## Zea mays Uncharacterized protein (LOC100277908)

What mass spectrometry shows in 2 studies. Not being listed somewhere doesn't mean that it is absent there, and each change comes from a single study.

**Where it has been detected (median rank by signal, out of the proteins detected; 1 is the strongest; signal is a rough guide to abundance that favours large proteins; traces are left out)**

  embryo: #700 of 1700 (1 study)

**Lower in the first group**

  callus induced from immature embryo (one month) vs immature embryo — callus induced in culture from immature zygotic embryos of maize Tuxpeño VS-535 vs immature zygotic embryos of maize Tuxpeño VS-535 — 1.9-fold (n=3)
  live vs autoclaved Andropogon inoculum, both under ambient moisture — roots of greenhouse-grown maize plants inoculated with Andropogon virginicus soil rhizobiota — quantified only in ambient, sterilized (n=3)